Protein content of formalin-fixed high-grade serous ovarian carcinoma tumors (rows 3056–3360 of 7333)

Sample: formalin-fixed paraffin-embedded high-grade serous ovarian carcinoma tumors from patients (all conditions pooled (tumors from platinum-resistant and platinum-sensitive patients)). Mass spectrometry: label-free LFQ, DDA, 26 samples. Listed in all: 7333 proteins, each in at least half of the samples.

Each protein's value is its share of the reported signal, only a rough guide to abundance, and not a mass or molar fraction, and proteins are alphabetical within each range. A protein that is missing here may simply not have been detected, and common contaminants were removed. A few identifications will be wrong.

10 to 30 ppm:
- ACAD11 – Acyl-CoA dehydrogenase family member 11
- ACADS – Short-chain specific acyl-CoA dehydrogenase, mitochondrial
- ACAP2 – Arf-GAP with coiled-coil, ANK repeat and PH domain-containing protein 2
- ACSS2 – Acetyl-coenzyme A synthetase, cytoplasmic
- ACSS3 – Acyl-CoA synthetase short-chain family member 3, mitochondrial
- ACTR1B – Beta-centractin
- ADA – Adenosine deaminase
- AGO3 – Protein argonaute-3
- ALCAM – CD166 antigen
- ALDH1A2 – Retinal dehydrogenase 2
- ALDH1L1 – Cytosolic 10-formyltetrahydrofolate dehydrogenase
- ANK1 – Ankyrin-1
- APIP – Methylthioribulose-1-phosphate dehydratase
- APPL2 – DCC-interacting protein 13-beta
- ARAF – Serine/threonine-protein kinase A-Raf
- ARHGAP29 – Rho GTPase-activating protein 29
- ARMT1 – Damage-control phosphatase ARMT1
- ATE1 – Arginyl-tRNA--protein transferase 1
- ATP5MK – ATP synthase F(0) complex subunit k, mitochondrial
- ATP6AP1 – V-type proton ATPase subunit S1
- ATP6V0A1 – V-type proton ATPase 116 kDa subunit a 1
- ATP6V1D – V-type proton ATPase subunit D
- BCL2L13 – Bcl-2-like protein 13
- BIN1 – Myc box-dependent-interacting protein 1
- BMS1 – Ribosome biogenesis protein BMS1 homolog
- BRIX1 – Ribosome biogenesis protein BRX1 homolog
- BUD31 – Protein BUD31 homolog
- C1orf198 – Uncharacterized protein C1orf198
- C2CD5 – C2 domain-containing protein 5
- C6 – Complement component C6
- C7 – Complement component C7
- CAP2 – Adenylyl cyclase-associated protein 2
- CASP3 – Caspase-3
- CBFB – Core-binding factor subunit beta
- CCDC88A – Girdin
- CD2BP2 – CD2 antigen cytoplasmic tail-binding protein 2
- CDC42BPA – Serine/threonine-protein kinase MRCK alpha
- CDIPT – CDP-diacylglycerol--inositol 3-phosphatidyltransferase
- CDKN2A – Cyclin-dependent kinase inhibitor 2A
- CEP170 – Centrosomal protein of 170 kDa
- CFAP20 – Cilia- and flagella-associated protein 20
- CHMP5 – Charged multivesicular body protein 5
- CHMP6 – Charged multivesicular body protein 6
- CLASP2 – CLIP-associating protein 2
- CMBL – Carboxymethylenebutenolidase homolog
- CNOT4 – CCR4-NOT transcription complex subunit 4
- COG3 – Conserved oligomeric Golgi complex subunit 3
- COG4 – Conserved oligomeric Golgi complex subunit 4
- COPS7A – COP9 signalosome complex subunit 7a
- COQ5 – 2-methoxy-6-polyprenyl-1,4-benzoquinol methylase, mitochondrial
- COQ8A – Atypical kinase COQ8A, mitochondrial
- COX20 – Cytochrome c oxidase assembly protein COX20, mitochondrial
- CRAT – Carnitine O-acetyltransferase
- CRP – C-reactive protein
- CRYL1 – Lambda-crystallin homolog
- CSNK2A2 – Casein kinase II subunit alpha'
- CTDP1 – RNA polymerase II subunit A C-terminal domain phosphatase
- CTSL – Procathepsin L
- CTTNBP2NL – CTTNBP2 N-terminal-like protein
- CYB5R2 – NADH-cytochrome b5 reductase 2
- DAB2 – Disabled homolog 2
- DAP3 – Small ribosomal subunit protein mS29
- DCAF1 – DDB1- and CUL4-associated factor 1
- DCK – Deoxycytidine kinase
- DHCR24 – Delta(24)-sterol reductase
- DIMT1 – Dimethyladenosine transferase
- DNAJC5 – DnaJ homolog subfamily C member 5
- DPF2 – Zinc finger protein ubi-d4
- DPP9 – Dipeptidyl peptidase 9
- DRG2 – Developmentally-regulated GTP-binding protein 2
- EHMT2 – Histone-lysine N-methyltransferase EHMT2
- EIF4G3 – Eukaryotic translation initiation factor 4 gamma 3
- ELP1 – Elongator complex protein 1
- EP400 – E1A-binding protein p400
- ERI3 – ERI1 exoribonuclease 3
- ETV6 – Transcription factor ETV6
- EVL – Ena/VASP-like protein
- EXOC1 – Exocyst complex component 1
- EXOC7 – Exocyst complex component 7
- FAM107B – Protein FAM107B
- FBLN5 – Fibulin-5
- FBN2 – Fibrillin-2
- FMNL2 – Formin-like protein 2
- FN3K – Fructosamine-3-kinase
- FNTA – Protein farnesyltransferase/geranylgeranyltransferase type-1 subunit alpha
- FTO – Alpha-ketoglutarate-dependent dioxygenase FTO
- FXR2 – RNA-binding protein FXR2
- GEMIN4 – Gem-associated protein 4
- GIT1 – ARF GTPase-activating protein GIT1
- GLRX5 – Glutaredoxin-related protein 5, mitochondrial
- GM2A – Ganglioside GM2 activator
- GMFG – Glia maturation factor gamma
- GNAQ – Guanine nucleotide-binding protein G(q) subunit alpha
- GNPNAT1 – Glucosamine 6-phosphate N-acetyltransferase
- GOLGA5 – Golgin subfamily A member 5
- GOLPH3 – Golgi phosphoprotein 3
- GPC4 – Glypican-4
- GPKOW – G-patch domain and KOW motifs-containing protein
- GPX7 – Glutathione peroxidase 7
- GSTM1 – Glutathione S-transferase Mu 1
- GSTZ1 – maleylacetoacetate isomerase
- GTF3C3 – General transcription factor 3C polypeptide 3
- HDGFL3 – Hepatoma-derived growth factor-related protein 3
- HDHD3 – Haloacid dehalogenase-like hydrolase domain-containing protein 3
- HGH1 – Protein HGH1 homolog
- HLA-DPA1 – HLA class II histocompatibility antigen, DP alpha 1 chain
- HLA-DPB1 – HLA class II histocompatibility antigen, DP beta 1 chain
- HNMT – Histamine N-methyltransferase
- HS1BP3 – HCLS1-binding protein 3
- HSPE1-MOB4 – 10 kDa heat shock protein, mitochondrial
- IBA57 – Iron-sulfur cluster assembly factor IBA57, mitochondrial
- IGBP1 – Immunoglobulin-binding protein 1
- IGHG1
- IGHV3-23 – Immunoglobulin heavy variable 3-23
- IGHV3-33 – Immunoglobulin heavy variable 3-33
- IGHV5-51 – Immunoglobulin heavy variable 5-51
- IGKV2D-29/IGKV2D-26 – Immunoglobulin kappa variable 2D-29
- INTS1 – Integrator complex subunit 1
- IRAK4 – Interleukin-1 receptor-associated kinase 4
- IREB2 – Iron-responsive element-binding protein 2
- ITGA1 – Integrin alpha-1
- ITGA5 – Integrin alpha-5
- IWS1 – Protein IWS1 homolog
- KIFBP – KIF-binding protein
- L1CAM – Neural cell adhesion molecule L1
- LAMB3 – Laminin subunit beta-3
- LNPK – Endoplasmic reticulum junction formation protein lunapark
- LSM7 – U6 snRNA-associated Sm-like protein LSm7
- LZIC – Protein LZIC
- MAL2 – Protein MAL2
- MAP2 – Microtubule-associated protein 2
- MAP4K4 – Mitogen-activated protein kinase kinase kinase kinase 4
- MEAK7 – MTOR-associated protein MEAK7
- MED23 – Mediator of RNA polymerase II transcription subunit 23
- MEIS1 – Homeobox protein Meis1
- MFF – Mitochondrial fission factor
- MMAB – Corrinoid adenosyltransferase MMAB
- MPG – DNA-3-methyladenine glycosylase
- MPRIP – Myosin phosphatase Rho-interacting protein
- MROH1 – Maestro heat-like repeat-containing protein family member 1
- MRPL2 – Large ribosomal subunit protein uL2m
- MRPL21 – Large ribosomal subunit protein bL21m
- MRPL23 – Large ribosomal subunit protein uL23m
- MRPL24 – Large ribosomal subunit protein uL24m
- MRPL53 – Large ribosomal subunit protein mL53
- MRPS18A – Large ribosomal subunit protein mL66
- MRPS25 – Small ribosomal subunit protein mS25
- MRPS30 – Large ribosomal subunit protein mL65
- MRPS31 – Small ribosomal subunit protein mS31
- MTHFD2 – Bifunctional methylenetetrahydrofolate dehydrogenase/cyclohydrolase, mitochondrial
- MXRA7 – Matrix-remodeling-associated protein 7
- NACC1 – Nucleus accumbens-associated protein 1
- NAPG – Gamma-soluble NSF attachment protein
- NBN – Nibrin
- NCAPD2 – Condensin complex subunit 1
- NCKAP1L – Nck-associated protein 1-like
- NCOR2 – Nuclear receptor corepressor 2
- NDUFAF3 – NADH dehydrogenase [ubiquinone] 1 alpha subcomplex assembly factor 3
- NDUFB3 – NADH dehydrogenase [ubiquinone] 1 beta subcomplex subunit 3
- NDUFB5 – NADH dehydrogenase [ubiquinone] 1 beta subcomplex subunit 5, mitochondrial
- NDUFC2 – NADH dehydrogenase [ubiquinone] 1 subunit C2
- NDUFS7 – NADH dehydrogenase [ubiquinone] iron-sulfur protein 7, mitochondrial
- NEPRO – Nucleolus and neural progenitor protein
- NEXN – Nexilin
- NGDN – Neuroguidin
- NIPSNAP3A – Protein NipSnap homolog 3A
- NOL11 – Nucleolar protein 11
- NOL6 – Nucleolar protein 6
- NOSIP – Nitric oxide synthase-interacting protein
- NPR2 – Atrial natriuretic peptide receptor 2
- NRDC – Nardilysin
- NT5C – 5'(3')-deoxyribonucleotidase, cytosolic type
- NT5DC1 – 5'-nucleotidase domain-containing protein 1
- NUP188 – Nucleoporin NUP188
- NUP43 – Nucleoporin Nup43
- NUP58 – Nucleoporin p58/p45
- OSTC – Oligosaccharyltransferase complex subunit OSTC
- PALM – Paralemmin-1
- PALM2AKAP2 – PALM2-AKAP2 fusion protein
- PARD6B – Partitioning defective 6 homolog beta
- PARP12 – Protein mono-ADP-ribosyltransferase PARP12
- PEX19/DCAF8 – Peroxisomal biogenesis factor 19
- PHF6 – PHD finger protein 6
- PIGT – GPI-anchor transamidase component PIGT
- PIK3C2A – Phosphatidylinositol 4-phosphate 3-kinase C2 domain-containing subunit alpha
- PIK3R4 – Phosphoinositide 3-kinase regulatory subunit 4
- PIP4K2B – Phosphatidylinositol 5-phosphate 4-kinase type-2 beta
- PLBD2 – Putative phospholipase B-like 2
- PLGRKT – Plasminogen receptor (KT)
- POLD2 – DNA polymerase delta subunit 2
- PON2 – Serum paraoxonase/arylesterase 2
- PPAN – Suppressor of SWI4 1 homolog
- PPIE – Peptidyl-prolyl cis-trans isomerase E
- PPIG – Peptidyl-prolyl cis-trans isomerase G
- PPIL3 – Peptidyl-prolyl cis-trans isomerase-like 3
- PPIL4 – Peptidyl-prolyl cis-trans isomerase-like 4
- PPM1A – Protein phosphatase 1A
- PPP1R10 – Serine/threonine-protein phosphatase 1 regulatory subunit 10
- PPP4C – Serine/threonine-protein phosphatase 4 catalytic subunit
- PPP6R1 – Serine/threonine-protein phosphatase 6 regulatory subunit 1
- PRAF2 – PRA1 family protein 2
- PRKG1 – cGMP-dependent protein kinase 1
- PRPS2 – Ribose-phosphate pyrophosphokinase 2
- PTCD1 – Pentatricopeptide repeat-containing protein 1, mitochondrial
- PTPN12 – Tyrosine-protein phosphatase non-receptor type 12
- QRICH1 – Transcriptional regulator QRICH1
- RAB23 – Ras-related protein Rab-23
- RAB43 – Ras-related protein Rab-43
- RABL3 – Rab-like protein 3
- RBCK1 – RanBP-type and C3HC4-type zinc finger-containing protein 1
- RCOR1 – REST corepressor 1
- RFC3 – Replication factor C subunit 3
- RIDA – 2-iminobutanoate/2-iminopropanoate deaminase
- RIF1 – Telomere-associated protein RIF1
- RMDN1 – Regulator of microtubule dynamics protein 1
- RPE – Ribulose-phosphate 3-epimerase
- RPF2 – Ribosome production factor 2 homolog
- RPL36AL – Ribosomal protein eL42-like
- RPRD1A – Regulation of nuclear pre-mRNA domain-containing protein 1A
- RTTN – Rotatin
- SAA4 – Serum amyloid A-4 protein
- SAP130 – Histone deacetylase complex subunit SAP130
- SAR1B – Small COPII coat GTPase SAR1B
- SASS6 – Spindle assembly abnormal protein 6 homolog
- SCAF11 – Protein SCAF11
- SCYL2 – SCY1-like protein 2
- SDCBP – Syntenin-1
- SDF2L1 – Stromal cell-derived factor 2-like protein 1
- SELENOS – Selenoprotein S
- SEPTIN10 – Septin-10
- SERF2 – Small EDRK-rich factor 2
- SGSH – N-sulphoglucosamine sulphohydrolase
- SHPK – Sedoheptulokinase
- SLAIN2 – SLAIN motif-containing protein 2
- SLC25A4 – ADP/ATP translocase 1
- SLC39A7 – Zinc transporter SLC39A7
- SNAPIN – SNARE-associated protein Snapin
- SNF8 – Vacuolar-sorting protein SNF8
- SNX18 – Sorting nexin-18
- SORBS1 – Sorbin and SH3 domain-containing protein 1
- SORBS2 – Sorbin and SH3 domain-containing protein 2
- SOX17 – Transcription factor SOX-17
- SPCS1 – Signal peptidase complex subunit 1
- SPTB – Spectrin beta chain, erythrocytic
- SRGAP2 – SLIT-ROBO Rho GTPase-activating protein 2
- SRPK2 – SRSF protein kinase 2
- SRSF4 – Serine/arginine-rich splicing factor 4
- STAM – Signal transducing adapter molecule 1
- STAU2 – Double-stranded RNA-binding protein Staufen homolog 2
- STIM1 – Stromal interaction molecule 1
- STK4 – Serine/threonine-protein kinase 4
- STUB1 – E3 ubiquitin-protein ligase CHIP
- TBCE – Tubulin-specific chaperone E
- TFIP11 – Tuftelin-interacting protein 11
- THEMIS2 – Protein THEMIS2
- TIA1 – Cytotoxic granule associated RNA binding protein TIA1
- TK1 – Thymidine kinase, cytosolic
- TLE1/TLE4 – Transducin-like enhancer protein 1
- TMEM126A – Transmembrane protein 126A
- TMEM165 – Putative divalent cation/proton antiporter TMEM165
- TMEM230 – Transmembrane protein 230
- TMLHE – Trimethyllysine dioxygenase, mitochondrial
- TMT1B – Thiol S-methyltransferase TMT1B
- TOR1AIP2 – Torsin-1A-interacting protein 2
- TPMT – Thiopurine S-methyltransferase
- TPSAB1/TPSB2 – Tryptase alpha/beta-1
- TRA2A – Transformer-2 protein homolog alpha
- TRIP13 – Pachytene checkpoint protein 2 homolog
- TRUB1 – Pseudouridylate synthase TRUB1
- TUBG1/TUBG2 – Tubulin gamma-1 chain
- TUBGCP2 – Gamma-tubulin complex component 2
- UBE2E1 – Ubiquitin-conjugating enzyme E2 E1
- UBE2H – Ubiquitin-conjugating enzyme E2 H
- UBE4B – Ubiquitin conjugation factor E4 B
- UBL4A – Ubiquitin-like protein 4A
- UBL5 – Ubiquitin-like protein 5
- UBQLN2 – Ubiquilin-2
- UBXN6 – UBX domain-containing protein 6
- UPF2 – Regulator of nonsense transcripts 2
- UTP14A – U3 small nucleolar RNA-associated protein 14 homolog A
- VAMP5 – Vesicle-associated membrane protein 5
- VAV2 – Guanine nucleotide exchange factor VAV2
- VPS18 – Vacuolar protein sorting-associated protein 18 homolog
- VPS25 – Vacuolar protein-sorting-associated protein 25
- VPS33A – Vacuolar protein sorting-associated protein 33A
- VPS36 – Vacuolar protein-sorting-associated protein 36
- VPS51 – Vacuolar protein sorting-associated protein 51 homolog
- VRK1 – Serine/threonine-protein kinase VRK1
- VTI1B – Vesicle transport through interaction with t-SNAREs homolog 1B
- VWA5A – von Willebrand factor A domain-containing protein 5A
- VWA8 – von Willebrand factor A domain-containing protein 8
- WAC – WW domain-containing adapter protein with coiled-coil
- WASH3P/WASH2P/WASHC1 – Putative WAS protein family homolog 3
- WASL – Actin nucleation-promoting factor WASL
- WBP2 – WW domain-binding protein 2
- WDR37 – WD repeat-containing protein 37
- WDR70 – WD repeat-containing protein 70
- WFDC2 – WAP four-disulfide core domain protein 2
- WIPF1 – WAS/WASL-interacting protein family member 1
- ZC3H18 – Zinc finger CCCH domain-containing protein 18
- ZFPL1 – Zinc finger protein-like 1
- ZMYM4 – Zinc finger MYM-type protein 4
- ZNF384 – Zinc finger protein 384
- ZNF428 – Zinc finger protein 428
- ZNF687 – Zinc finger protein 687